## Danio rerio micos13 – MICOS complex subunit MIC13 [Q1LUK1]

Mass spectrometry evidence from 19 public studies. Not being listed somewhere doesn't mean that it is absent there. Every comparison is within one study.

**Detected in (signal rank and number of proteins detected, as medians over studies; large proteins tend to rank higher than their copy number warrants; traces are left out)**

- retina: rank 83 of 1300 (1 study)
- brain: rank 100 of 800 (1 study)
- ventricle: rank 350 of 5000 (1 study)
- atrium: rank 400 of 5300 (1 study)
- heart: rank 250 of 1200 (1 study)
- PAC2 cells: rank 770 of 6400 (1 study)
- heart ventricle: rank 210 of 440 (1 study)
- eye: rank 550 of 2700 (1 study)
- liver: rank 830 of 5200 (1 study)
- larval trunk: rank 1100 of 5700 (1 study)
- tectum and habenula: rank 480 of 720 (1 study)
- heart atrium: rank 520 of 830 (1 study)
- larva: rank 1200 of 3700 (2 studies, 680 to 1800)
- endothelial cells: rank 960 of 2000 (1 study)
- testis: rank 720 of 1100 (1 study)
- embryo: rank 1700 of 5700 (2 studies, 940 to 2500)
- sperm: rank 2000 of 4700 (1 study)

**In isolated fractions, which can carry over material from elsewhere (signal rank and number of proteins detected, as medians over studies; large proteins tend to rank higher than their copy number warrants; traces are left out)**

- skeletal muscle, mitochondria: rank 250 of 1100 (1 study)

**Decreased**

- whole eyes of adult zebrafish; bbs1 knockout vs wild type: 1.5x (n=4)